## Proteins co-immunoprecipitated with HDAC6 from MG132-treated mouse fibroblasts, wild type versus HDAC6 knockout

HDAC6 binds ubiquitinated misfolded proteins and the dynein motor, helping to collect them into the aggresome when the proteasome is overwhelmed, and it also deacetylates α-tubulin and cortactin. Wild-type and HDAC6 knockout mouse fibroblasts were treated with the proteasome inhibitor MG132 and HDAC6 was immunoprecipitated from each, with the knockout pull-down serving as the background control.

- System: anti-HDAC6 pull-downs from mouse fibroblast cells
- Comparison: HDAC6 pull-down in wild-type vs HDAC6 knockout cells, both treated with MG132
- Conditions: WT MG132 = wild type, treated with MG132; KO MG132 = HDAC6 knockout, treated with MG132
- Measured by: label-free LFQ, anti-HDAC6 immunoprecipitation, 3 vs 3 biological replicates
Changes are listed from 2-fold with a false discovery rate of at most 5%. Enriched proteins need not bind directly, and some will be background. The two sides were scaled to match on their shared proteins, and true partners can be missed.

Of 487 proteins tested, 27 were enriched.

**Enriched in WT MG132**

| Gene name | Protein name | Fold change | Consistent replicates |
| --- | --- | --- | --- |
| Myh10 | Myosin-10 | 620x | 3/3 |
| Tpm2 | Tropomyosin beta chain | 370x | 3/3 |
| Myl9 | Myosin regulatory light polypeptide 9 | 300x | 3/3 |
| Cald1 | Caldesmon 1 | 270x | 3/3 |
| Myh9 | Myosin-9 | 220x | 3/3 |
| Coro1c | Coronin-1C | 170x | 3/3 |
| Col1a1 | Collagen alpha-1(I) chain | 150x | 3/3 |
| Gsn | Gelsolin | 130x | 3/3 |
| Vim | Vimentin | 120x | 3/3 |
| Tpm4 | Tropomyosin alpha-4 chain | 110x | 3/3 |
| Tmod3 | Tropomodulin-3 | 100x | 3/3 |
| Hdac6 | Protein deacetylase HDAC6 | 87x | 3/3 |
| Myh14 | Myosin-14 | 62x | 3/3 |
| Dbn1 | Drebrin | 43x | 3/3 |
| Flnb | Filamin-B | 27x | 3/3 |
| S100a4 | Protein S100-A4 | 24x | 3/3 |
| Col1a2 | Collagen alpha-2(I) chain | 24x | 3/3 |
| Flna | Filamin-A | 20x | 3/3 |
| Myo18a | Unconventional myosin-XVIIIa | 16x | 3/3 |
| Plec | Plectin | 14x | 3/3 |
| Rbm3 | RNA-binding protein 3 | 8.1x | 3/3 |
| Flii | Protein flightless-1 homolog | 7.6x | 3/3 |
| Myl12a | Myosin, light chain 12A, regulatory, non-sarcomeric | 7.2x | 3/3 |
| Myo5a | Unconventional myosin-Va | 3.8x | 3/3 |
| Lima1 | LIM domain and actin-binding protein 1 | 3.4x | 3/3 |
| Serpinh1 | Serpin H1 | 2.6x | 3/3 |
| Myo1b | Unconventional myosin-Ib | 2.4x | 3/3 |

Myosin II heavy chains Myh10, Myh9 and Myh14, regulatory light chain Myl9, tropomyosins, caldesmon, filamins and drebrin are strongly enriched, pointing to actomyosin-associated proteins. Collagen I chains and vimentin are also high; these abundant fibroblast proteins may reflect differences between the wild-type and knockout lines rather than binding to HDAC6.